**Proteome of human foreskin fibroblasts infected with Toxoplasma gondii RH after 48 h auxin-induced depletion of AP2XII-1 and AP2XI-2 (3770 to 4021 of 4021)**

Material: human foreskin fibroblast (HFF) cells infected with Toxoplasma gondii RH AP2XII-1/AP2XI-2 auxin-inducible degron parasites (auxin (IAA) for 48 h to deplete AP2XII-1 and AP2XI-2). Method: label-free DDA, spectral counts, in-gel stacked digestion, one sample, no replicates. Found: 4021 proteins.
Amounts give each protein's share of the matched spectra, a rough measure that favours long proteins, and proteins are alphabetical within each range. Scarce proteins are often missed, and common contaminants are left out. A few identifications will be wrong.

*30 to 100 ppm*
Gene	Protein id	Name	Matched species
A0A0F7UUK1	A0A0F7UUK1	Mitochondrial carrier domain-containing protein	Toxoplasma gondii
ABCB6	Q9NP58	ATP-binding cassette sub-family B member 6	Homo sapiens
ABI1	Q8IZP0	Abl interactor 1	Homo sapiens
ACTR1B	P42025	Beta-centractin	Homo sapiens
ADK	P55263	Adenosine kinase	Homo sapiens
AFDN	P55196	Afadin	Homo sapiens
AHCYL1	O43865	S-adenosylhomocysteine hydrolase-like protein 1	Homo sapiens
AK1	P00568	Adenylate kinase isoenzyme 1	Homo sapiens
ALG9	Q9H6U8	Alpha-1,2-mannosyltransferase ALG9	Homo sapiens
ANKFY1	Q9P2R3	Rabankyrin-5	Homo sapiens
AP1M1	Q9BXS5	AP-1 complex subunit mu-1	Homo sapiens
APEH	P13798	Acylamino-acid-releasing enzyme	Homo sapiens
APLP2	Q06481	Amyloid beta precursor like protein 2	Homo sapiens
APPL1	Q9UKG1	DCC-interacting protein 13-alpha	Homo sapiens
APPL2	Q8NEU8	DCC-interacting protein 13-beta	Homo sapiens
ARG2	P78540	Arginase-2, mitochondrial	Homo sapiens
ARHGEF7	Q14155	Rho guanine nucleotide exchange factor 7	Homo sapiens
ASCC2	Q9H1I8	Activating signal cointegrator 1 complex subunit 2	Homo sapiens
ATP2C1	P98194	Calcium-transporting ATPase type 2C member 1	Homo sapiens
ATP6V0A1	Q93050	V-type proton ATPase 116 kDa subunit a 1	Homo sapiens
ATP6V0A2	Q9Y487	V-type proton ATPase 116 kDa subunit a 2	Homo sapiens
ATXN2	Q99700	Ataxin-2	Homo sapiens
BAG6	P46379	Large proline-rich protein BAG6	Homo sapiens
BAZ1B	Q9UIG0	Tyrosine-protein kinase BAZ1B	Homo sapiens
BID	P55957	BH3-interacting domain death agonist	Homo sapiens
BN1205_000250	A0A0F7UTW4	Formin homology 2 domain containing protein	Toxoplasma gondii
BN1205_004090	B6KH14	AP2 domain transcription factor AP2XII-4	Toxoplasma gondii
BN1205_005440	B6KGS0	Aspartyl protease ASP3	Toxoplasma gondii
BN1205_006170	A0A0F7VEE6	Phosphatidylinositol-4-phosphate 5-Kinase,putative	Toxoplasma gondii
BN1205_009280	V5B176	ATP-dependent RNA helicase	Toxoplasma gondii
BN1205_009320	V4Z6N1	Uncharacterized protein	Toxoplasma gondii
BN1205_010670	A0A125YQN3	SRS17	Toxoplasma gondii
BN1205_011100	V5B1L0	SCY kinase (Incomplete catalytic triad)	Toxoplasma gondii
BN1205_012750	A0A0F7UN74	TLC domain-containing protein	Toxoplasma gondii
BN1205_012900	A0A0F7USU7	Leucine rich repeat protein, putative	Toxoplasma gondii
BN1205_013680	A0A125YR85	3-hydroxyisobutyryl-CoA hydrolase-like protein 2, mitochondrial	Toxoplasma gondii
BN1205_014900	A0A125YIV1	Phosphodiesterase	Toxoplasma gondii
BN1205_018380	V4ZM93	NUC153 domain-containing protein	Toxoplasma gondii
BN1205_020380	A0A125YTE6	ARF1-directed GTPase-activating protein,putative	Toxoplasma gondii
BN1205_021430	B6KDT5	ThiF family domain-containing protein	Toxoplasma gondii
BN1205_024080	A0A0F7V259	SGS domain-containing protein	Toxoplasma gondii
BN1205_024400	A0A0F7UX62	Chromosome condensation protein, putative	Toxoplasma gondii
BN1205_024990	A0A0F7V3S3	Beta-1,4-mannosyltransferase, putative	Toxoplasma gondii
BN1205_028990	V4Z352	SUSA family	Toxoplasma gondii
BN1205_029100	A0A125YVF0	Nitric oxide synthase-interacting protein	Toxoplasma gondii
BN1205_031270	V4ZFK6	ER-trafficking TRAPP I complex 85 kDa subunit	Toxoplasma gondii
BN1205_034400	A0A0F7UWK0	Protein phosphatase 2B regulatory subunit	Toxoplasma gondii
BN1205_035150	A0A0F7UUT0	ATP synthase mitochondrial F1 complex assembly factor 1	Toxoplasma gondii
BN1205_035155	V4ZEE2	Putative transmembrane protein	Toxoplasma gondii
BN1205_038730	B9QKP8	Radical SAM domain-containing protein	Toxoplasma gondii
BN1205_039330	A0A0F7URR9	Anti-silencing protein 1, putative	Toxoplasma gondii
BN1205_039790	A0A0F7URP6	DNA ligase	Toxoplasma gondii
BN1205_043935	V4YYS4	Putative transmembrane protein	Toxoplasma gondii
BN1205_044500	V4ZM04	Phosphoglycerate mutase domain-containing protein	Toxoplasma gondii
BN1205_045940	V4ZCW7	Central domain galactose oxidase	Toxoplasma gondii
BN1205_046610	A0A125YQ07	Ribosomal RNA-processing protein 42	Toxoplasma gondii
BN1205_050280	A0A0F7UU59	Periodic tryptophan protein PWP2, putative	Toxoplasma gondii
BN1205_050470	A0A0F7UNW2	Transcription initiation factor TFIID complex subunit TAF6	Toxoplasma gondii
BN1205_050690	A0A0F7V3V4	AROM polypeptide/ shikimate-quinate 5-dehydrogenase	Toxoplasma gondii
BN1205_050950	A0A125YP55	Platelet binding protein GspB, putative	Toxoplasma gondii
BN1205_051855	A0A0F7UPJ0	CW-type zinc finger domain-containing protein	Toxoplasma gondii
BN1205_053540	V5B2D2	coproporphyrinogen oxidase	Toxoplasma gondii
BN1205_054670	V4Z7H5	Uncharacterized protein	Toxoplasma gondii
BN1205_056910	A0A125YU96	DnaJ C terminal region domain-containing protein	Toxoplasma gondii
BN1205_057270	B9QJ23	Serine carboxypeptidase S28, putative	Toxoplasma gondii
BN1205_061380	V4Z6D3	ribonuclease Z	Toxoplasma gondii
BN1205_061770	V5B586	ATPase, AAA family domain-containing protein	Toxoplasma gondii
BN1205_062280	V5B524	Tyrosine kinase-like (TKL) protein	Toxoplasma gondii
BN1205_062630	A0A0F7V7N9	tRNA(Phe) 7-[(3-amino-3-carboxypropyl)-4-demethylwyosine(37)-N(4)]-methyltransferase	Toxoplasma gondii
BN1205_063440	V4ZJ24	Patatin-like phospholipase domain-containing protein	Toxoplasma gondii
BN1205_063460	A0A0F7V2R5	COG4 transport protein middle alpha-helical bundle domain-containing protein	Toxoplasma gondii
BN1205_064210	V4YW62	Uncharacterized protein	Toxoplasma gondii
BN1205_068150	A0A0F7V1W5	Serine/threonine-protein kinase RIO2	Toxoplasma gondii
BN1205_068520	A0A0F7V1S0	TRAPPC10/Trs130 N-terminal domain-containing protein	Toxoplasma gondii
BN1205_069410	V4YXF7	non-specific serine/threonine protein kinase	Toxoplasma gondii
BN1205_070135	A0A125YVT5	Putative Ras-related protein Rab-5C	Toxoplasma gondii
BN1205_070640	B9QLU2	DEAD/DEAH box RNA helicase family protein	Toxoplasma gondii
BN1205_071140	V4Z8R4	RNA recognition motif-containing protein	Toxoplasma gondii
BN1205_072930	A0A0F7UVN6	Microneme protein 7	Toxoplasma gondii
BN1205_073460	V4ZIH6	Mitochondrial NADPH:adrenodoxin oxidoreductase,putative	Toxoplasma gondii
BN1205_074280	B6KBJ8	SAC3/GANP domain-containing protein	Toxoplasma gondii
BN1205_079130	A0A0F7UXD6	Condensin complex subunit 1 C-terminal domain-containing protein	Toxoplasma gondii
BN1205_079810	V4YZ36	HEAT repeat-containing protein	Toxoplasma gondii
BN1205_080900	V4Z045	PPP4R2	Toxoplasma gondii
BN1205_084530	A0A0F7V0P4	Vacuolar fusion protein MON1 homolog B	Toxoplasma gondii
BN1205_085020	V4ZFJ6	HECT-domain (Ubiquitin-transferase) domain-containing protein	Toxoplasma gondii
BN1205_086190	B9QPC3	Putative transmembrane protein	Toxoplasma gondii
BN1205_088660	A0A0F7UVE0	Protein kinase domain-containing protein	Toxoplasma gondii
BN1205_092190	B6KGI1	RNA recognition motif protein	Toxoplasma gondii
BN1205_094200	A0A0F7V493	Small ribosomal subunit protein mS29	Toxoplasma gondii
BN1205_094290	B6KA89	Ion-transport protein yf putative	Toxoplasma gondii
BN1205_094910	B6KAF0	Pre-mRNA-splicing factor SLU7	Toxoplasma gondii
BN1205_096520	A0A125YMK8	Putative transmembrane protein	Toxoplasma gondii
BN1205_096730	A0A125YVS5	DUF803 domain-containing protein	Toxoplasma gondii
BN1205_098900	B6K972	Regulator chromosome condensation1 repeat domain-containing protein	Toxoplasma gondii
BN1205_098960	A0A125YGV3	RNA recognition motif 2 domain-containing protein	Toxoplasma gondii
BN1205_099620	A0A125YFA4	RPAP1 family, C-terminal protein	Toxoplasma gondii
BN1205_100490	A0A0F7VCM1	SRS53A	Toxoplasma gondii
BN1205_100850	A0A125YW30	Smg-4/UPF3 family domain protein	Toxoplasma gondii
BN1205_100870	B6K9M8	SRS54	Toxoplasma gondii
BN1205_107545	A0A0F7V7Z9	DUF1764 domain-containing protein	Toxoplasma gondii
CAPG	P40121	Macrophage-capping protein	Homo sapiens
CCN1	O00622	CCN family member 1	Homo sapiens
CDC42BPB	Q9Y5S2	Serine/threonine-protein kinase MRCK beta	Homo sapiens
CDH2	P19022	Cadherin-2	Homo sapiens
CHID1	Q9BWS9	Chitinase domain-containing protein 1	Homo sapiens
CLIP1	P30622	CAP-Gly domain-containing linker protein 1	Homo sapiens
CLPP	Q16740	ATP-dependent Clp protease proteolytic subunit, mitochondrial	Homo sapiens
COPS5	Q92905	COP9 signalosome complex subunit 5	Homo sapiens
COPS7A	Q9UBW8	COP9 signalosome complex subunit 7a	Homo sapiens
CSRP2	Q16527	Cysteine and glycine-rich protein 2	Homo sapiens
CTBP1	Q13363	C-terminal-binding protein 1	Homo sapiens
CUL5	Q93034	Cullin-5	Homo sapiens
CYB5R2	Q6BCY4	NADH-cytochrome b5 reductase 2	Homo sapiens
DAG1	Q14118	Dystroglycan 1	Homo sapiens
DCPS	Q96C86	m7GpppX diphosphatase	Homo sapiens
DDX42	Q86XP3	ATP-dependent RNA helicase DDX42	Homo sapiens
DGAT1	O75907	Diacylglycerol O-acyltransferase 1	Homo sapiens
DHCR24	Q15392	Delta(24)-sterol reductase	Homo sapiens
DIAPH1	O60610	Protein diaphanous homolog 1	Homo sapiens
DKC1	O60832	H/ACA ribonucleoprotein complex subunit DKC1	Homo sapiens
DLG1	Q12959	Disks large homolog 1	Homo sapiens
DNAJC11	Q9NVH1	DnaJ homolog subfamily C member 11	Homo sapiens
EFL1	Q7Z2Z2	Elongation factor-like GTPase 1	Homo sapiens
EFR3A	Q14156	Protein EFR3 homolog A	Homo sapiens
EHD4	Q9H223	EH domain-containing protein 4	Homo sapiens
ELMOD2	Q8IZ81	ELMO domain-containing protein 2	Homo sapiens
EPB41L3	Q9Y2J2	Band 4.1-like protein 3	Homo sapiens
EPS15	P42566	Epidermal growth factor receptor substrate 15	Homo sapiens
ETF1	P62495	Eukaryotic peptide chain release factor subunit 1	Homo sapiens
EXOC5	O00471	Exocyst complex component 5	Homo sapiens
FAH	P16930	Fumarylacetoacetase	Homo sapiens
FBN1	P35555	Fibrillin-1	Homo sapiens
FHL2	Q14192	Four and a half LIM domains protein 2	Homo sapiens
FKBP7	Q9Y680	Peptidyl-prolyl cis-trans isomerase FKBP7	Homo sapiens
FUCA2	Q9BTY2	Plasma alpha-L-fucosidase	Homo sapiens
GALNT3	Q14435	Polypeptide N-acetylgalactosaminyltransferase 3	Homo sapiens
GAPVD1	Q14C86	GTPase-activating protein and VPS9 domain-containing protein 1	Homo sapiens
GMPPB	Q9Y5P6	Mannose-1-phosphate guanylyltransferase catalytic subunit beta	Homo sapiens
GNA13	Q14344	Guanine nucleotide-binding protein subunit alpha-13	Homo sapiens
GNPNAT1	Q96EK6	Glucosamine 6-phosphate N-acetyltransferase	Homo sapiens
HAT1	O14929	Histone acetyltransferase type B catalytic subunit	Homo sapiens
HBS1L	Q9Y450	HBS1-like protein	Homo sapiens
HTRA2	O43464	Serine protease HTRA2, mitochondrial	Homo sapiens
IDH3B	O43837	Isocitrate dehydrogenase [NAD] subunit beta, mitochondrial	Homo sapiens
IGF2BP1	Q9NZI8	Insulin-like growth factor 2 mRNA-binding protein 1	Homo sapiens
JAK1	P23458	Tyrosine-protein kinase JAK1	Homo sapiens
KANK2	Q63ZY3	KN motif and ankyrin repeat domain-containing protein 2	Homo sapiens
LACTB2	Q53H82	Endoribonuclease LACTB2	Homo sapiens
LAMA4	Q16363	Laminin subunit alpha-4	Homo sapiens
LPXN	O60711	Leupaxin	Homo sapiens
LRRC40	Q9H9A6	Leucine-rich repeat-containing protein 40	Homo sapiens
LTN1	O94822	E3 ubiquitin-protein ligase listerin	Homo sapiens
LUC7L3	O95232	Luc7-like protein 3	Homo sapiens
MAT2B	Q9NZL9	Methionine adenosyltransferase 2 subunit beta	Homo sapiens
MEST	Q5EB52	Mesoderm-specific transcript homolog protein	Homo sapiens
MGAT2	Q10469	Alpha-1,6-mannosyl-glycoprotein 2-beta-N-acetylglucosaminyltransferase	Homo sapiens
MINPP1	Q9UNW1	Multiple inositol polyphosphate phosphatase 1	Homo sapiens
MRPL1	Q9BYD6	Large ribosomal subunit protein uL1m	Homo sapiens
MRPL12	P52815	Large ribosomal subunit protein bL12m	Homo sapiens
MRPL37	Q9BZE1	Large ribosomal subunit protein mL37	Homo sapiens
MRPL4	Q9BYD3	Large ribosomal subunit protein uL4m	Homo sapiens
MRPL49	Q13405	Large ribosomal subunit protein mL49	Homo sapiens
MTPAP	Q9NVV4	Poly(A) RNA polymerase, mitochondrial	Homo sapiens
MYO18A	Q92614	Unconventional myosin-XVIIIa	Homo sapiens
NAGK	Q9UJ70	N-acetyl-D-glucosamine kinase	Homo sapiens
NDUFA11	Q86Y39	NADH dehydrogenase [ubiquinone] 1 alpha subcomplex subunit 11	Homo sapiens
NFKB1	P19838	Nuclear factor NF-kappa-B p105 subunit	Homo sapiens
NUDT5	Q9UKK9	ADP-sugar pyrophosphatase	Homo sapiens
NUFIP2	Q7Z417	FMR1-interacting protein NUFIP2	Homo sapiens
NUP85	Q9BW27	Nuclear pore complex protein Nup85	Homo sapiens
OPTN	Q96CV9	Optineurin	Homo sapiens
OSBPL3	Q9H4L5	Oxysterol-binding protein-related protein 3	Homo sapiens
PCCA	P05165	Propionyl-CoA carboxylase alpha chain, mitochondrial	Homo sapiens
PCCB	P05166	Propionyl-CoA carboxylase beta chain, mitochondrial	Homo sapiens
PCID2	Q5JVF3	PCI domain-containing protein 2	Homo sapiens
PCMT1	P22061	Protein-L-isoaspartate(D-aspartate) O-methyltransferase	Homo sapiens
PES1	O00541	Pescadillo homolog	Homo sapiens
PFN2	P35080	Profilin-2	Homo sapiens
POTEJ	P0CG39	POTE ankyrin domain family member J	Homo sapiens
PPME1	Q9Y570	Protein phosphatase methylesterase 1	Homo sapiens
PRKACA	P17612	cAMP-dependent protein kinase catalytic subunit alpha	Homo sapiens
PRRC2C	Q9Y520	Protein PRRC2C	Homo sapiens
PT2	A0A125YY03	Inorganic phosphate transporter PT2	Toxoplasma gondii
PTDSS1	P48651	Phosphatidylserine synthase 1	Homo sapiens
PTGES2	Q9H7Z7	Prostaglandin E synthase 2	Homo sapiens
PTPN23	Q9H3S7	Tyrosine-protein phosphatase non-receptor type 23	Homo sapiens
RAB3GAP1	Q15042	Rab3 GTPase-activating protein catalytic subunit	Homo sapiens
RAB8A	P61006	Ras-related protein Rab-8A	Homo sapiens
RBM25	P49756	RNA-binding protein 25	Homo sapiens
RHOT2	Q8IXI1	Mitochondrial Rho GTPase 2	Homo sapiens
RMDN1	Q96DB5	Regulator of microtubule dynamics protein 1	Homo sapiens
ROCK2	O75116	Rho-associated protein kinase 2	Homo sapiens
RPA1	P27694	Replication protein A 70 kDa DNA-binding subunit	Homo sapiens
RPS6KA3	P51812	Ribosomal protein S6 kinase alpha-3	Homo sapiens
RRAS2	P62070	Ras-related protein R-Ras2	Homo sapiens
RRP12	Q5JTH9	RRP12-like protein	Homo sapiens
SAMHD1	Q9Y3Z3	Deoxynucleoside triphosphate triphosphohydrolase SAMHD1	Homo sapiens
SART3	Q15020	Spliceosome associated factor 3, U4/U6 recycling protein	Homo sapiens
SDF2L1	Q9HCN8	Stromal cell-derived factor 2-like protein 1	Homo sapiens
SELENBP1	Q13228	Methanethiol oxidase	Homo sapiens
SEPTIN8	Q92599	Septin-8	Homo sapiens
SET	Q01105	Protein SET	Homo sapiens
SKIC8	Q9GZS3	Superkiller complex protein 8	Homo sapiens
SLC27A4	Q6P1M0	Long-chain fatty acid transport protein 4	Homo sapiens
SLC30A9	Q6PML9	Proton-coupled zinc antiporter SLC30A9, mitochondrial	Homo sapiens
SMARCA2/SMARCA4	P51531	SWI/SNF-related matrix-associated actin-dependent regulator of chromatin subfamily A member 2	Homo sapiens
SMARCC1	Q92922	SWI/SNF complex subunit SMARCC1	Homo sapiens
SNRNP70	P08621	U1 small nuclear ribonucleoprotein 70 kDa	Homo sapiens
SNX2	O60749	Sorting nexin-2	Homo sapiens
SPECC1L	Q69YQ0	Cytospin-A	Homo sapiens
SQLE	Q14534	Squalene monooxygenase	Homo sapiens
SQSTM1	Q13501	Sequestosome-1	Homo sapiens
STAG2	Q8N3U4	Cohesin subunit SA-2	Homo sapiens
STAT5B	P51692	Signal transducer and activator of transcription 5B	Homo sapiens
STAT6	P42226	Signal transducer and activator of transcription 6	Homo sapiens
STK39	Q9UEW8	STE20/SPS1-related proline-alanine-rich protein kinase	Homo sapiens
SUPV3L1	Q8IYB8	ATP-dependent RNA helicase SUPV3L1, mitochondrial	Homo sapiens
TACO1	Q9BSH4	Translational activator of cytochrome c oxidase 1	Homo sapiens
TGVEG_205300	V4YYT0	Sulfite exporter TauE/SafE protein	Toxoplasma gondii
TGVEG_211460	V4YMX1	Uncharacterized protein	Toxoplasma gondii
TGVEG_214430	V5B615	Uncharacterized protein	Toxoplasma gondii
TGVEG_214470	V4Z705	Ulp1 protease family, C-terminal catalytic domain-containing protein	Toxoplasma gondii
TGVEG_220610	V4YYQ2	Protein phosphatase 2C domain-containing protein	Toxoplasma gondii
TGVEG_225105	V4ZFE0	Transmembrane protein	Toxoplasma gondii
TGVEG_227420	V5BBA3	4-hydroxy-3-methylbut-2-enyl diphosphate reductase	Toxoplasma gondii
TGVEG_227990	V4ZKD9	ATP-dependent Clp protease proteolytic subunit,related protein	Toxoplasma gondii
TGVEG_233810	V4ZRF1	Sel1 repeat-containing protein	Toxoplasma gondii
TGVEG_265840	V4ZMY4	Uncharacterized protein	Toxoplasma gondii
TGVEG_266010	V5BDT5	Phosphatidylinositol 3-and 4-kinase	Toxoplasma gondii
TGVEG_267690	V4ZDU0	Transmembrane protein	Toxoplasma gondii
TGVEG_272695	V4Z6Z8	Transmembrane protein	Toxoplasma gondii
TGVEG_277990	B9QMU5	Ubiquitin thioesterase OTU	Toxoplasma gondii
TGVEG_278900	A0A125YHL6	non-specific serine/threonine protein kinase	Toxoplasma gondii
TGVEG_295690	V4Z9K7	2-methoxy-6-polyprenyl-1,4-benzoquinol methylase, mitochondrial	Toxoplasma gondii
TGVEG_301210	V5AXN6	NAD(P) transhydrogenase, mitochondrial	Toxoplasma gondii
TGVEG_305270	A0A125YSL1	Transmembrane protein	Toxoplasma gondii
TGVEG_316100	A0A125YU51	Queuine trna-ribosyltransferase domain-containing protein	Toxoplasma gondii
TGVEG_319930	V5B1M1	SIT4 phosphatase-associated protein	Toxoplasma gondii
THEM6	Q8WUY1	Protein THEM6	Homo sapiens
TLN2	Q9Y4G6	Talin-2	Homo sapiens
TNFRSF11B	O00300	Tumor necrosis factor receptor superfamily member 11B	Homo sapiens
TOLLIP	Q9H0E2	Toll-interacting protein	Homo sapiens
TOM1	O60784	Target of Myb1 membrane trafficking protein	Homo sapiens
TOP2B	Q02880	DNA topoisomerase 2-beta	Homo sapiens
TRIP13	Q15645	Pachytene checkpoint protein 2 homolog	Homo sapiens
TSG101	Q99816	Tumor susceptibility gene 101 protein	Homo sapiens
TST	Q16762	Thiosulfate sulfurtransferase	Homo sapiens
TXLNA	P40222	Alpha-taxilin	Homo sapiens
UBA5	Q9GZZ9	Ubiquitin-like modifier-activating enzyme 5	Homo sapiens
VPS45	Q9NRW7	Vacuolar protein sorting-associated protein 45	Homo sapiens
XPO7	Q9UIA9	Exportin-7	Homo sapiens